Proteins in proximal sciatic nerve axoplasm of sham-operated mice [1-302 of 3022]

Young adult mice received a sham operation in place of a sciatic nerve cut, and a day later the proximal segments of the sciatic nerve were collected. Axoplasm was extracted from these segments, as in earlier work on axonal protein content. The sciatic nerve carries the peripheral branches of dorsal root ganglion (DRG) sensory neurons, which regrow well after injury. These sham animals are the uninjured baseline for the nerve-cut condition.

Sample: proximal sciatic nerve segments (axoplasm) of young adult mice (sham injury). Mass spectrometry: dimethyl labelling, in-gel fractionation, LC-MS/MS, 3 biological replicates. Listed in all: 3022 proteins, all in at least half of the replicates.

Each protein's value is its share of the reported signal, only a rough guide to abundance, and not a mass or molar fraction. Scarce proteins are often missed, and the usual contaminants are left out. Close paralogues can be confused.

1. Lama2 [Q60675]; 48000 ppm
2. ENSMUSP00000022638; 31000 ppm
3. ENSMUSP00000131316; 27000 ppm
4. ENSMUSP00000027752; 26000 ppm
5. Lamb1 [P02469]; 24000 ppm
6. Nefl [P08551]; 23000 ppm
7. Vim [P20152]; 22000 ppm
8. Nid1 [P10493]; 19000 ppm
9. Nefh [P19246]; 17000 ppm
10. ENSMUSP00000090633; 16000 ppm
11. ENSMUSP00000106966; 14000 ppm
12. Anxa2 [P07356]; 13000 ppm
13. Dpysl2 [O08553]; 11000 ppm
14. Tppp3 [Q9CRB6]; 9100 ppm
15. ENSMUSP00000024249; 8900 ppm
16. ENSMUSP00000096241; 8400 ppm
17. Map1b [P14873]; 8000 ppm
18. Aldh1a1 [P24549]; 7500 ppm
19. Dync1h1 [Q9JHU4]; 7000 ppm
20. Hspa8 [P63017]; 6700 ppm
21. Tkt [P40142]; 6600 ppm
22. Anxa5 [P48036]; 6600 ppm
23. Ckb [Q04447]; 6400 ppm
24. Lamb2 [Q61292]; 6000 ppm
25. Ppia [P17742]; 6000 ppm
26. Hspa12a [Q8K0U4]; 5600 ppm
27. Lmna [P48678]; 5600 ppm
28. Ywhaz [P63101]; 5300 ppm
29. ENSMUSP00000095794; 5100 ppm
30. Pmp2 [P24526]; 4900 ppm
31. Fasn [P19096]; 4900 ppm
32. Hsp90ab1 [P11499]; 4700 ppm
33. Hsp90aa1 [P07901]; 4600 ppm
34. Ldhb [P16125]; 4500 ppm
35. Lama4 [P97927]; 4500 ppm
36. Eno1 [P17182]; 4400 ppm
37. Vcl [Q64727]; 4300 ppm
38. Cltc [Q68FD5]; 4200 ppm
39. Mdh1 [P14152]; 4200 ppm
40. Map4 [P27546]; 4100 ppm
41. Vcp [Q01853]; 3900 ppm
42. Ywhae [P62259]; 3800 ppm
43. Ywhag [P61982]; 3700 ppm
44. Cryab [P23927]; 3600 ppm
45. Col14a1 [Q80X19]; 3600 ppm
46. Ogn [Q62000]; 3600 ppm
47. Tpi1 [P17751]; 3600 ppm
48. Msn [P26041]; 3500 ppm
49. Vat1l [Q80TB8]; 3500 ppm
50. Pgk1 [P09411]; 3500 ppm
51. ENSMUSP00000071636; 3000 ppm
52. Epb41l2 [O70318]; 3000 ppm
53. Pygb [Q8CI94]; 2900 ppm
54. ENSMUSP00000090897; 2800 ppm
55. Tln1 [P26039]; 2800 ppm
56. Uba1 [Q02053]; 2800 ppm
57. Col15a1 [O35206]; 2800 ppm
58. Vps36 [Q91XD6]; 2600 ppm
59. Tubb3 [Q9ERD7]; 2600 ppm
60. Uchl1 [Q9R0P9]; 2500 ppm
61. Dpysl3 [Q62188]; 2400 ppm
62. Flnb [Q80X90]; 2400 ppm
63. Csrp1 [P97315]; 2400 ppm
64. Prdx1 [P35700]; 2400 ppm
65. Eno2 [P17183]; 2300 ppm
66. Tubb5 [P99024]; 2300 ppm
67. Vwa5a [Q99KC8]; 2300 ppm
68. Hars1 [Q61035]; 2300 ppm
69. Cnp [P16330]; 2200 ppm
70. Ca3 [P16015]; 2200 ppm
71. Akr1b1 [P45376]; 2200 ppm
72. Gdi2 [Q61598]; 2200 ppm
73. Gpi [P06745]; 2200 ppm
74. Lgals1 [P16045]; 2200 ppm
75. Map1a [Q9QYR6]; 2100 ppm
76. ENSMUSP00000112259; 2100 ppm
77. Ahcy [P50247]; 2100 ppm
78. Cap1 [P40124]; 2000 ppm
79. Col12a1 [Q60847]; 2000 ppm
80. Nsf [P46460]; 2000 ppm
81. Got1 [P05201]; 2000 ppm
82. Gsn [P13020]; 2000 ppm
83. Arhgdia [Q99PT1]; 1900 ppm
84. Prdx2 [Q61171]; 1900 ppm
85. Eef2 [P58252]; 1900 ppm
86. Yars1 [Q91WQ3]; 1800 ppm
87. Ldha [P06151]; 1800 ppm
88. Cand1 [Q6ZQ38]; 1800 ppm
89. Serpinf1 [P97298]; 1800 ppm
90. Sod1 [P08228]; 1800 ppm
91. Tuba4a [P68368]; 1700 ppm
92. Akap12 [Q9WTQ5]; 1700 ppm
93. Myh4 [Q5SX39]; 1700 ppm
94. Eef1a1 [P10126]; 1700 ppm
95. Tagln3 [Q9R1Q8]; 1700 ppm
96. Stip1 [Q60864]; 1700 ppm
97. Nid2 [O88322]; 1700 ppm
98. Myl11 [P97457]; 1700 ppm
99. Fscn1 [Q61553]; 1700 ppm
100. Cavin1 [O54724]; 1600 ppm
101. Fbxo2 [Q80UW2]; 1600 ppm
102. ENSMUSP00000003643; 1600 ppm
103. ENSMUSP00000042095; 1600 ppm
104. Pebp1 [P70296]; 1600 ppm
105. Wdr1 [O88342]; 1500 ppm
106. Pgam1 [Q9DBJ1]; 1500 ppm
107. Lmnb1 [P14733]; 1500 ppm
108. Ywhab [Q9CQV8]; 1500 ppm
109. Hnrnpa2b1 [O88569]; 1500 ppm
110. S100a10 [P08207]; 1500 ppm
111. Sbspon [Q3UPR9]; 1500 ppm
112. Sncg [Q9Z0F7]; 1400 ppm
113. Ywhah [P68510]; 1400 ppm
114. Pfn1 [P62962]; 1400 ppm
115. Ywhaq [P68254]; 1400 ppm
116. Cct8 [P42932]; 1400 ppm
117. Prdx5 [P99029]; 1400 ppm
118. Hspb1 [P14602]; 1400 ppm
119. Gdi1 [P50396]; 1400 ppm
120. Taldo1 [Q93092]; 1400 ppm
121. Capn2 [O08529]; 1400 ppm
122. Ehd2 [Q8BH64]; 1300 ppm
123. Dcn [P28654]; 1300 ppm
124. Ppp2r1a [Q76MZ3]; 1300 ppm
125. Cfh [P06909]; 1300 ppm
126. Ndrg1 [Q62433]; 1300 ppm
127. Idh1 [O88844]; 1300 ppm
128. Ube2n [P61089]; 1300 ppm
129. Tpm4 [Q6IRU2]; 1300 ppm
130. Ran [P62827]; 1300 ppm
131. Dpysl5 [Q9EQF6]; 1200 ppm
132. Vwa1 [Q8R2Z5]; 1200 ppm
133. Tuba1a/Tuba3a [P68369]; 1200 ppm
134. Usp5 [P56399]; 1200 ppm
135. ENSMUSP00000020630; 1200 ppm
136. Aldoc [P05063]; 1200 ppm
137. Anxa1 [P10107]; 1200 ppm
138. Kpnb1 [P70168]; 1200 ppm
139. Atp6v1b2 [P62814]; 1200 ppm
140. Sfn [O70456]; 1200 ppm
141. Npepps [Q11011]; 1200 ppm
142. Hmgb1 [P63158]; 1200 ppm
143. Aspa [Q8R3P0]; 1200 ppm
144. Dag1 [Q62165]; 1200 ppm
145. Chl1 [P70232]; 1200 ppm
146. Anxa3 [O35639]; 1100 ppm
147. Ezr [P26040]; 1100 ppm
148. Mapk3 [Q63844]; 1100 ppm
149. Rdx [P26043]; 1100 ppm
150. ENSMUSP00000109706; 1100 ppm
151. Cfl2 [P45591]; 1100 ppm
152. Gstp1/Gstp2 [P19157]; 1100 ppm
153. Glo1 [Q9CPU0]; 1100 ppm
154. Avil [O88398]; 1100 ppm
155. Nme2 [Q01768]; 1100 ppm
156. Park7 [Q99LX0]; 1100 ppm
157. Cct3 [P80318]; 1100 ppm
158. Mag [P20917]; 1000 ppm
159. Cct2 [P80314]; 1000 ppm
160. Cadm4 [Q8R464]; 1000 ppm
161. Mthfd1 [Q922D8]; 1000 ppm
162. St13 [Q99L47]; 1000 ppm
163. Acot7 [Q91V12]; 1000 ppm
164. Sars1 [P26638]; 980 ppm
165. Eef1a2 [P62631]; 980 ppm
166. Atp6v1a [P50516]; 960 ppm
167. Rack1 [P68040]; 940 ppm
168. Hint1 [P70349]; 930 ppm
169. Vat1 [Q62465]; 920 ppm
170. Parva [Q9EPC1]; 920 ppm
171. Fabp4 [P04117]; 910 ppm
172. Pdcd6ip [Q9WU78]; 910 ppm
173. Cct4 [P80315]; 910 ppm
174. Vps35 [Q9EQH3]; 900 ppm
175. Tcp1 [P11983]; 880 ppm
176. Rufy3 [Q9D394]; 880 ppm
177. ENSMUSP00000031402; 870 ppm
178. Svip [Q3UZP4]; 870 ppm, found in 2 of 3
179. Skp1 [Q9WTX5]; 870 ppm
180. Cct5 [P80316]; 870 ppm
181. Dctn1 [O08788]; 870 ppm
182. Serpina1e [Q00898]; 870 ppm
183. Dctn2 [Q99KJ8]; 850 ppm
184. Aars1 [Q8BGQ7]; 830 ppm
185. Scrn1 [Q9CZC8]; 830 ppm
186. Pgd [Q9DCD0]; 830 ppm
187. Cpne6 [Q9Z140]; 820 ppm
188. Fkbp3 [Q62446]; 800 ppm
189. Psma6 [Q9QUM9]; 800 ppm
190. Dars1 [Q922B2]; 800 ppm
191. Clic4 [Q9QYB1]; 790 ppm
192. Art3 [Q8R2G4]; 790 ppm
193. Wars1 [P32921]; 790 ppm
194. Psma7 [Q9Z2U0]; 790 ppm
195. Tagln [P37804]; 790 ppm
196. Hspa4l [P48722]; 780 ppm
197. Nfasc [Q810U3]; 780 ppm
198. Capn1 [O35350]; 780 ppm
199. Ncl [P09405]; 770 ppm
200. Lum [P51885]; 760 ppm
201. Pa2g4 [P50580]; 750 ppm
202. Phgdh [Q61753]; 740 ppm
203. Adk [P55264]; 740 ppm
204. Mvp [Q9EQK5]; 730 ppm
205. Agrn [A2ASQ1]; 730 ppm
206. Ddah2 [Q99LD8]; 730 ppm
207. Cspg4 [Q8VHY0]; 730 ppm
208. Eef1g [Q9D8N0]; 730 ppm
209. Itih1 [Q61702]; 720 ppm
210. F13a1 [Q8BH61]; 720 ppm
211. Actr3 [Q99JY9]; 720 ppm
212. Acot1 [O55137]; 710 ppm
213. Arpc4 [P59999]; 710 ppm
214. ENSMUSP00000028059; 700 ppm
215. Ehd4 [Q9EQP2]; 700 ppm
216. Lcp1 [Q61233]; 700 ppm
217. Ace [P09470]; 700 ppm
218. Tubb2a [Q7TMM9]; 690 ppm
219. Ehd1 [Q9WVK4]; 690 ppm
220. Mapk1 [P63085]; 680 ppm
221. Rpsa [P14206]; 680 ppm
222. Actn4 [P57780]; 680 ppm
223. ENSMUSP00000127641; 680 ppm
224. Tagln2 [Q9WVA4]; 680 ppm
225. Acat2 [Q8CAY6]; 680 ppm
226. Bcam [Q9R069]; 680 ppm
227. ENSMUSP00000021506; 670 ppm
228. Snx2 [Q9CWK8]; 670 ppm
229. Cab39 [Q06138]; 670 ppm
230. Pgm1 [Q9D0F9]; 670 ppm
231. Hsph1 [Q61699]; 660 ppm
232. Pea15 [Q62048]; 660 ppm
233. Otub1 [Q7TQI3]; 660 ppm
234. Tpt1 [P63028]; 660 ppm
235. Psat1 [Q99K85]; 660 ppm
236. Cd9 [P40240]; 660 ppm
237. Pacsin2 [Q9WVE8]; 650 ppm
238. Cndp2 [Q9D1A2]; 640 ppm
239. Tars1 [Q9D0R2]; 640 ppm
240. Sptbn1 [Q62261]; 630 ppm
241. Pacsin1 [Q61644]; 630 ppm
242. C3 [P01027]; 620 ppm
243. Lta4h [P24527]; 620 ppm
244. Septin11 [Q8C1B7]; 610 ppm
245. Glod4 [Q9CPV4]; 610 ppm
246. Fth1 [P09528]; 610 ppm
247. ENSMUSP00000076093; 610 ppm
248. Sbds [P70122]; 600 ppm
249. ENSMUSP00000065275; 600 ppm
250. Akr1a1 [Q9JII6]; 580 ppm
251. Flna [Q8BTM8]; 580 ppm
252. Gars1 [Q9CZD3]; 580 ppm
253. Cct7 [P80313]; 570 ppm
254. Anxa4 [P97429]; 570 ppm
255. Adh5 [P28474]; 570 ppm
256. Arpc1b [Q9WV32]; 570 ppm
257. Dbi [P31786]; 570 ppm
258. Pls3 [Q99K51]; 570 ppm
259. Arpc2 [Q9CVB6]; 560 ppm
260. Fga [E9PV24]; 560 ppm
261. Ppid [Q9CR16]; 560 ppm
262. ENSMUSP00000025483; 560 ppm
263. Itih3 [Q61704]; 560 ppm
264. Aldh7a1 [Q9DBF1]; 560 ppm
265. Ahsa1 [Q8BK64]; 560 ppm
266. Ak1 [Q9R0Y5]; 550 ppm
267. Hprt1 [P00493]; 550 ppm
268. Nsfl1c [Q9CZ44]; 550 ppm
269. Rnh1 [Q91VI7]; 550 ppm
270. Serpinb6 [Q60854]; 550 ppm
271. Cavin2 [Q63918]; 550 ppm
272. Anp32b [Q9EST5]; 550 ppm
273. ENSMUSP00000110073; 550 ppm
274. Cops4 [O88544]; 550 ppm
275. Fdps [Q920E5]; 550 ppm
276. S100a9 [P31725]; 540 ppm
277. Itih5 [Q8BJD1]; 540 ppm
278. Hpx [Q91X72]; 540 ppm
279. Ilk [O55222]; 540 ppm
280. Esd [Q9R0P3]; 530 ppm
281. Txn [P10639]; 530 ppm
282. Pafah1b1 [P63005]; 520 ppm
283. Aacs [Q9D2R0]; 520 ppm
284. Sri [Q6P069]; 520 ppm
285. Snta1 [Q61234]; 510 ppm
286. Mapre2 [Q8R001]; 510 ppm
287. Septin9 [Q80UG5]; 510 ppm
288. Ugp2 [Q91ZJ5]; 510 ppm
289. Glrx3 [Q9CQM9]; 510 ppm
290. ENSMUSP00000083973; 510 ppm
291. Crip2 [Q9DCT8]; 500 ppm
292. Me1 [P06801]; 500 ppm
293. Psmd11 [Q8BG32]; 500 ppm
294. Fkbp4 [P30416]; 500 ppm
295. Atic [Q9CWJ9]; 500 ppm
296. Sod3 [O09164]; 500 ppm
297. Rps7 [P62082]; 500 ppm
298. Itgb4 [A2A863]; 500 ppm
299. Pgm2l1 [Q8CAA7]; 490 ppm
300. Prdx4 [O08807]; 490 ppm
301. Rab7a [P51150]; 490 ppm
302. Ncdn [Q9Z0E0]; 490 ppm

Neurofilament light and heavy chains, MAP1B and dynein heavy chain mark the axonal content. Much of the top of the list, though, is Schwann cell and basal lamina material (laminin alpha-2, beta-1 and beta-2, nidogen-1, myelin P2 protein, vimentin), so the extract is not purely axonal. Albumin ranks near the top and probably reflects blood and endoneurial fluid in the nerve.